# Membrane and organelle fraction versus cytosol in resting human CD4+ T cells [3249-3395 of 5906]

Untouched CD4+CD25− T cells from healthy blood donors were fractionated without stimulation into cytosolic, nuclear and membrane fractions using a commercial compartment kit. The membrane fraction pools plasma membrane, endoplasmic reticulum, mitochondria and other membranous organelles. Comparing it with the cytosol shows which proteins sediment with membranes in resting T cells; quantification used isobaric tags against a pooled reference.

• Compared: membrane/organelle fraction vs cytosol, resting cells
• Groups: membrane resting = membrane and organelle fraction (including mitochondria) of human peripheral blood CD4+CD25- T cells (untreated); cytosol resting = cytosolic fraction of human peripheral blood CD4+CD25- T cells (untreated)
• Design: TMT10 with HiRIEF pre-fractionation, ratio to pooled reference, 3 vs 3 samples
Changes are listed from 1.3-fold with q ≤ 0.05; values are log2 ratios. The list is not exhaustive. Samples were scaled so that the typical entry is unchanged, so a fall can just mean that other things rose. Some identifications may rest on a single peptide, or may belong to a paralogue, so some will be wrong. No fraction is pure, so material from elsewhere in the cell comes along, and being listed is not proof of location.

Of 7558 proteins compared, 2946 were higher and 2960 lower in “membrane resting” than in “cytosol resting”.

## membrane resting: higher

| gene | accession | protein name | log2 fold change | same direction in | q |
| --- | --- | --- | --- | --- | --- |
| SDF2L1 | Q9HCN8 | Stromal cell-derived factor 2-like protein 1 | +1.4 | 3/3 | 0.0007 |
| DRAM2 | Q6UX65 | DNA damage-regulated autophagy modulator protein 2 | +1.4 | 3/3 | 0.0008 |
| PHF23 | Q9BUL5 | PHD finger protein 23 | +1.4 | 3/3 | 0.001 |
| HNRNPDL | ENSP00000478723.1 | heterogeneous nuclear ribonucleoprotein D like | +1.4 | 3/3 | 0.001 |
| ATP2C1 | P98194 | Calcium-transporting ATPase type 2C member 1 | +1.4 | 3/3 | 0.0007 |
| ITGA1 | P56199 | Integrin alpha-1 | +1.4 | 3/3 | 0.001 |
| ADGRE5 | P48960 | Adhesion G protein-coupled receptor E5 | +1.4 | 3/3 | 0.0004 |
| SYTL1 | Q8IYJ3 | Synaptotagmin-like protein 1 | +1.4 | 3/3 | 0.0004 |
| UQCRQ | O14949 | Cytochrome b-c1 complex subunit 8 | +1.4 | 3/3 | 0.001 |
| PIP5K1C | O60331 | Phosphatidylinositol 4-phosphate 5-kinase type-1 gamma | +1.4 | 3/3 | 0.0003 |
| SF3B5 | Q9BWJ5 | Splicing factor 3B subunit 5 | +1.4 | 3/3 | 0.001 |
| GBA1 | P04062 | Lysosomal acid glucosylceramidase | +1.4 | 3/3 | 0.002 |
| NSUN4 | Q96CB9 | 5-cytosine rRNA methyltransferase NSUN4 | +1.4 | 3/3 | 0.01 |
| LMF2 | Q9BU23 | Lipase maturation factor 2 | +1.4 | 3/3 | 0.007 |
| NT5DC3 | Q86UY8 | 5'-nucleotidase domain-containing protein 3 | +1.4 | 3/3 | 0.0003 |
| TMC8 | Q8IU68 | Transmembrane channel-like protein 8 | +1.4 | 3/3 | 0.0003 |
| IL17RA | Q96F46 | Interleukin-17 receptor A | +1.4 | 3/3 | 0.0003 |
| NCSTN | ENSP00000357042.1 | nicastrin | +1.4 | 3/3 | 0.0006 |
| TMEM184C | Q9NVA4 | Transmembrane protein 184C | +1.4 | 2/2 | 0.003 |
| SNAP23 | O00161 | Synaptosomal-associated protein 23 | +1.4 | 3/3 | 0.0005 |
| RAB10 | P61026 | Ras-related protein Rab-10 | +1.4 | 3/3 | 0.0007 |
| COX8A | P10176 | Cytochrome c oxidase subunit 8A, mitochondrial | +1.4 | 3/3 | 0.003 |
| ABHD3 | ENSP00000462935.1 | abhydrolase domain containing 3 | +1.4 | 2/2 | 0.03 |
| MED1 | Q15648 | Mediator of RNA polymerase II transcription subunit 1 | +1.4 | 3/3 | 0.002 |
| IL7R | P16871 | Interleukin-7 receptor subunit alpha | +1.4 | 3/3 | 0.0004 |
| STX6 | O43752 | Syntaxin-6 | +1.4 | 3/3 | 0.0005 |
| ATP6V0A2 | ENSP00000482236.1 | ATPase H+ transporting V0 subunit a2 | +1.4 | 3/3 | 0.003 |
| ISY1 | Q9ULR0 | Pre-mRNA-splicing factor ISY1 homolog | +1.4 | 3/3 | 0.001 |
| ICAM1 | P05362 | Intercellular adhesion molecule 1 | +1.4 | 3/3 | 0.002 |
| IGF2R | P11717 | Cation-independent mannose-6-phosphate receptor | +1.4 | 3/3 | 0.0005 |
| ARGLU1 | Q9NWB6 | Arginine and glutamate-rich protein 1 | +1.4 | 3/3 | 0.0006 |
| SRSF3 | P84103 | Serine/arginine-rich splicing factor 3 | +1.4 | 3/3 | 0.001 |
| RNFT1 | Q5M7Z0 | E3 ubiquitin-protein ligase RNFT1 | +1.4 | 3/3 | 0.02 |
| SCAMP2 | O15127 | Secretory carrier-associated membrane protein 2 | +1.4 | 3/3 | 0.02 |
| SLC25A25 | Q6KCM7 | Mitochondrial adenyl nucleotide antiporter SLC25A25 | +1.4 | 3/3 | 0.02 |
| PGAM5 | Q96HS1 | Serine/threonine-protein phosphatase PGAM5, mitochondrial | +1.4 | 3/3 | 0.002 |
| RAB14 | P61106 | Ras-related protein Rab-14 | +1.4 | 3/3 | 0.0005 |
| TAMM41 | Q96BW9 | Phosphatidate cytidylyltransferase, mitochondrial | +1.4 | 3/3 | 0.003 |
| EDEM2 | Q9BV94 | ER degradation-enhancing alpha-mannosidase-like protein 2 | +1.4 | 2/2 | 0.003 |
| TIMM21 | Q9BVV7 | Mitochondrial import inner membrane translocase subunit Tim21 | +1.4 | 3/3 | 0.001 |
| ARL15 | Q9NXU5 | ADP-ribosylation factor-like protein 15 | +1.4 | 3/3 | 0.003 |
| ALG9 | Q9H6U8 | Alpha-1,2-mannosyltransferase ALG9 | +1.4 | 3/3 | 0.04 |
| HLA-B | P01889 | HLA class I histocompatibility antigen, B alpha chain | +1.4 | 3/3 | 0.006 |
| ARID1A | O14497 | AT-rich interactive domain-containing protein 1A | +1.3 | 3/3 | 0.001 |
| CYP2U1 | Q7Z449 | Cytochrome P450 2U1 | +1.3 | 3/3 | 0.007 |
| FAM78A | Q5JUQ0 | Protein FAM78A | +1.3 | 3/3 | 0.003 |
| TXNDC12 | O95881 | Thioredoxin domain-containing protein 12 | +1.3 | 3/3 | 0.0003 |
| MED17 | Q9NVC6 | Mediator of RNA polymerase II transcription subunit 17 | +1.3 | 3/3 | 0.001 |
| MRPS24 | Q96EL2 | Small ribosomal subunit protein uS3m | +1.3 | 3/3 | 0.002 |
| PLIN2 | Q99541 | Perilipin-2 | +1.3 | 3/3 | 0.001 |
| RBM27 | Q9P2N5 | RNA-binding protein 27 | +1.3 | 3/3 | 0.001 |
| SLC27A2 | ENSP00000444549.1 | solute carrier family 27 member 2 | +1.3 | 2/2 | 0.002 |
| SLC43A1 | O75387 | Large neutral amino acids transporter small subunit 3 | +1.3 | 2/2 | 0.004 |
| POLG | P54098 | DNA polymerase subunit gamma-1 | +1.3 | 3/3 | 0.0006 |
| CSNK1G3 | Q9Y6M4 | Casein kinase I isoform gamma-3 | +1.3 | 2/2 | 0.003 |
| SP3 | Q02447 | Transcription factor Sp3 | +1.3 | 3/3 | 0.001 |
| H6PD | O95479 | GDH/6PGL endoplasmic bifunctional protein | +1.3 | 3/3 | 0.0009 |
| PUS1 | ENSP00000324726.5 | pseudouridylate synthase 1 | +1.3 | 3/3 | 0.0005 |
| TPRG1L | Q5T0D9 | Tumor protein p63-regulated gene 1-like protein | +1.3 | 3/3 | 0.002 |
| LSG1 | Q9H089 | Large subunit GTPase 1 homolog | +1.3 | 3/3 | 0.001 |
| AUP1 | Q9Y679 | Lipid droplet-regulating VLDL assembly factor AUP1 | +1.3 | 3/3 | 0.01 |
| ERAP2 | Q6P179 | Endoplasmic reticulum aminopeptidase 2 | +1.3 | 3/3 | 0.0008 |
| CCR2 | P41597 | C-C chemokine receptor type 2 | +1.3 | 3/3 | 0.0006 |
| STX5 | Q13190 | Syntaxin-5 | +1.3 | 3/3 | 0.004 |
| ACAD10 | Q6JQN1 | Acyl-CoA dehydrogenase family member 10 | +1.3 | 3/3 | 0.003 |
| TTC19 | Q6DKK2 | Tetratricopeptide repeat protein 19, mitochondrial | +1.3 | 3/3 | 0.0006 |
| LRRC8A | Q8IWT6 | Volume-regulated anion channel subunit LRRC8A | +1.3 | 3/3 | 0.003 |
| MED12 | Q93074 | Mediator of RNA polymerase II transcription subunit 12 | +1.3 | 3/3 | 0.001 |
| RAB4B | ENSP00000471504.1 | RAB4B, member RAS oncogene family | +1.3 | 3/3 | 0.0003 |
| GOSR1 | ENSP00000414441.2 | golgi SNAP receptor complex member 1 | +1.3 | 2/2 | 0.005 |
| MFSD6 | Q6ZSS7 | Major facilitator superfamily domain-containing protein 6 | +1.3 | 3/3 | 0.002 |
| CD3E | ENSP00000433975.1 | CD3e molecule | +1.3 | 3/3 | 0.0004 |
| CXXC1 | Q9P0U4 | CXXC-type zinc finger protein 1 | +1.3 | 3/3 | 0.0008 |
| GCSAM | Q8N6F7 | Germinal center-associated signaling and motility protein | +1.3 | 3/3 | 0.002 |

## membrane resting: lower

| gene | accession | protein | log2 fold change | same direction in | q |
| --- | --- | --- | --- | --- | --- |
| VPS52 | Q8N1B4 | Vacuolar protein sorting-associated protein 52 homolog | -1.2 | 3/3 | 0.0004 |
| MAP3K1 | Q13233 | Mitogen-activated protein kinase kinase kinase 1 | -1.2 | 3/3 | 0.003 |
| GPN3 | Q9UHW5 | GPN-loop GTPase 3 | -1.2 | 3/3 | 0.0006 |
| CDK5 | Q00535 | Cyclin-dependent kinase 5 | -1.2 | 3/3 | 0.0002 |
| SHPK | Q9UHJ6 | Sedoheptulokinase | -1.2 | 3/3 | 0.003 |
| SOWAHD | A6NJG2 | Ankyrin repeat domain-containing protein SOWAHD | -1.2 | 2/2 | 0.0009 |
| SEC13 | P55735 | Protein SEC13 homolog | -1.2 | 3/3 | 0.0004 |
| ALAD | P13716 | Delta-aminolevulinic acid dehydratase | -1.2 | 3/3 | 0.0002 |
| ALOX5 | P09917 | Polyunsaturated fatty acid 5-lipoxygenase | -1.2 | 3/3 | 0.002 |
| SIK3 | ENSP00000391295.1 | SIK family kinase 3 | -1.2 | 3/3 | 0.0003 |
| LRRC58 | Q96CX6 | Leucine-rich repeat-containing protein 58 | -1.2 | 2/2 | 0.003 |
| MAPRE2 | Q15555 | Microtubule-associated protein RP/EB family member 2 | -1.2 | 3/3 | 0.0004 |
| SEPHS1 | P49903 | Selenide, water dikinase 1 | -1.2 | 3/3 | 0.006 |
| DHPS | P49366 | Deoxyhypusine synthase | -1.2 | 3/3 | 0.0002 |
| TRIP10 | Q15642 | Cdc42-interacting protein 4 | -1.2 | 3/3 | 0.0003 |
| ANKRD54 | ENSP00000412534.2 | ankyrin repeat domain 54 | -1.2 | 3/3 | 0.0002 |
| SRPK1 | Q96SB4 | SRSF protein kinase 1 | -1.2 | 3/3 | 0.0004 |
| PLCG2 | ENSP00000352336.4 | phospholipase C gamma 2 | -1.2 | 2/2 | 0.02 |
| KBTBD2 | ENSP00000481197.1 | kelch repeat and BTB domain containing 2 | -1.2 | 3/3 | 0.0003 |
| BRK1 | Q8WUW1 | Protein BRICK1 | -1.2 | 3/3 | 0.0003 |
| PLEKHO2 | Q8TD55 | Pleckstrin homology domain-containing family O member 2 | -1.2 | 3/3 | 0.0003 |
| FCHSD2 | O94868 | F-BAR and double SH3 domains protein 2 | -1.2 | 3/3 | 0.0002 |
| LARP1 | Q6PKG0 | La-related protein 1 | -1.2 | 3/3 | 0.0002 |
| MTMR12 | Q9C0I1 | Myotubularin-related protein 12 | -1.2 | 3/3 | 0.0002 |
| SDCBP | O00560 | Syntenin-1 | -1.2 | 3/3 | 0.0002 |
| EVI5L | Q96CN4 | EVI5-like protein | -1.2 | 3/3 | 0.0004 |
| LIX1L | Q8IVB5 | LIX1-like protein | -1.2 | 3/3 | 0.0004 |
| TAB2 | Q9NYJ8 | TGF-beta-activated kinase 1 and MAP3K7-binding protein 2 | -1.2 | 3/3 | 0.0003 |
| CCDC88B | A6NC98 | Coiled-coil domain-containing protein 88B | -1.2 | 3/3 | 0.0002 |
| XPO5 | Q9HAV4 | Exportin-5 | -1.2 | 3/3 | 0.0002 |
| ARIH2 | O95376 | E3 ubiquitin-protein ligase ARIH2 | -1.2 | 3/3 | 0.0003 |
| PPP1R3D | O95685 | Protein phosphatase 1 regulatory subunit 3D | -1.2 | 3/3 | 0.01 |
| GET4 | Q7L5D6 | Golgi to ER traffic protein 4 homolog | -1.2 | 3/3 | 0.0002 |
| CDC26 | Q8NHZ8 | Anaphase-promoting complex subunit CDC26 | -1.2 | 3/3 | 0.001 |
| TRAPPC9 | Q96Q05 | Trafficking protein particle complex subunit 9 | -1.2 | 3/3 | 0.0002 |
| CUL4A | Q13619 | Cullin-4A | -1.2 | 3/3 | 0.0004 |
| PHKG2 | P15735 | Phosphorylase b kinase gamma catalytic chain, liver/testis isoform | -1.2 | 3/3 | 0.0003 |
| ASCC3 | Q8N3C0 | Activating signal cointegrator 1 complex subunit 3 | -1.2 | 3/3 | 0.0002 |
| RILPL1 | ENSP00000490668.1 | Rab interacting lysosomal protein-like 1 | -1.2 | 3/3 | 0.001 |
| LSM1 | O15116 | U6 snRNA-associated Sm-like protein LSm1 | -1.2 | 3/3 | 0.0003 |
| CCT7 | Q99832 | T-complex protein 1 subunit eta | -1.2 | 3/3 | 0.0002 |
| TATDN1 | Q6P1N9 | Deoxyribonuclease TATDN1 | -1.2 | 3/3 | 0.0003 |
| PSMG2 | Q969U7 | Proteasome assembly chaperone 2 | -1.2 | 3/3 | 0.0004 |
| AKR1C1 | Q04828 | Aldo-keto reductase family 1 member C1 | -1.2 | 2/2 | 0.004 |
| SCAPER | ENSP00000455378.1 | S-phase cyclin A associated protein in the ER | -1.2 | 2/2 | 0.0007 |
| PACS1 | Q6VY07 | Phosphofurin acidic cluster sorting protein 1 | -1.2 | 3/3 | 0.0003 |
| PFKFB2 | O60825 | 6-phosphofructo-2-kinase/fructose-2,6-bisphosphatase 2 | -1.2 | 3/3 | 0.0005 |
| ELP5 | ENSP00000459010.1 | elongator acetyltransferase complex subunit 5 | -1.2 | 2/2 | 0.003 |
| MICALL1 | Q8N3F8 | MICAL-like protein 1 | -1.2 | 3/3 | 0.0002 |
| SGK3 | Q96BR1 | Serine/threonine-protein kinase Sgk3 | -1.2 | 3/3 | 0.002 |
| EIF2S3 | P41091 | Eukaryotic translation initiation factor 2 subunit 3 | -1.2 | 3/3 | 0.0003 |
| EEF1B2 | P24534 | Elongation factor 1-beta | -1.2 | 3/3 | 0.0002 |
| ST13 | P50502 | Hsc70-interacting protein | -1.2 | 3/3 | 0.0002 |
| TTC4 | O95801 | Tetratricopeptide repeat protein 4 | -1.2 | 3/3 | 0.0002 |
| NCKAP1L | P55160 | Nck-associated protein 1-like | -1.2 | 3/3 | 0.0003 |
| IMPDH1 | P20839 | Inosine-5'-monophosphate dehydrogenase 1 | -1.2 | 3/3 | 0.0003 |
| PLCL2 | Q9UPR0 | Inactive phospholipase C-like protein 2 | -1.2 | 3/3 | 0.0002 |
| VAC14 | Q08AM6 | Protein VAC14 homolog | -1.2 | 3/3 | 0.0002 |
| SLX4 | Q8IY92 | Structure-specific endonuclease subunit SLX4 | -1.2 | 2/2 | 0.006 |
| TSC22D3 | Q99576 | TSC22 domain family protein 3 | -1.2 | 2/2 | 0.001 |
| SAE1 | Q9UBE0 | SUMO-activating enzyme subunit 1 | -1.2 | 3/3 | 0.0002 |
| RPS6KA5 | O75582 | Ribosomal protein S6 kinase alpha-5 | -1.2 | 3/3 | 0.0002 |
| BPNT1 | O95861 | 3'(2'),5'-bisphosphate nucleotidase 1 | -1.2 | 3/3 | 0.0008 |
| RABGAP1L | Q5R372 | Rab GTPase-activating protein 1-like | -1.2 | 3/3 | 0.003 |
| ITCH | Q96J02 | E3 ubiquitin-protein ligase Itchy homolog | -1.2 | 3/3 | 0.0002 |
| BIN2 | Q9UBW5 | Bridging integrator 2 | -1.2 | 3/3 | 0.0003 |
| STK11 | ENSP00000467240.2 | serine/threonine kinase 11 | -1.2 | 3/3 | 0.004 |
| LANCL1 | O43813 | Glutathione S-transferase LANCL1 | -1.2 | 3/3 | 0.0003 |
| RALGAPB | Q86X10 | Ral GTPase-activating protein subunit beta | -1.2 | 3/3 | 0.0002 |
| NKIRAS1 | Q9NYS0 | NF-kappa-B inhibitor-interacting Ras-like protein 1 | -1.2 | 2/2 | 0.001 |
| ENSP00000479068.1 | ENSP00000479068.1 | Tyrosine-protein kinase SgK223 | -1.2 | 3/3 | 0.0003 |
| UBE2Q2 | Q8WVN8 | Ubiquitin-conjugating enzyme E2 Q2 | -1.2 | 3/3 | 0.004 |
| TRAPPC10 | P48553 | Trafficking protein particle complex subunit 10 | -1.2 | 3/3 | 0.0005 |